Title: CSAD, Cysteine sulfinic acid decarboxylase in Bos taurus

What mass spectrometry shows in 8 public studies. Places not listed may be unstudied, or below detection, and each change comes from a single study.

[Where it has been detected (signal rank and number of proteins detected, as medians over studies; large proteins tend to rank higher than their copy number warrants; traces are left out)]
rumen epithelium	#720 of 3000 (1 study)
submandibular gland	#880 of 3100 (1 study)
kidney	#1200 of 5200 (1 study)
granulosa cells	#1800 of 4100 (1 study)
arcuate nucleus	#2100 of 4300 (1 study)
MDBK cells	#1800 of 3100 (1 study)
anterior pituitary	#2000 of 3800 (1 study)
MDBK cells (Bos taurus with Caprine alphaherpesvirus 1)	#1900 of 3100 (1 study)

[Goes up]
conventional differentiation medium vs undifferentiated myoblasts in myoblast medium, in primary bovine myoblast lines derived from skeletal muscle and expanded in culture: 1.6-fold (n=2)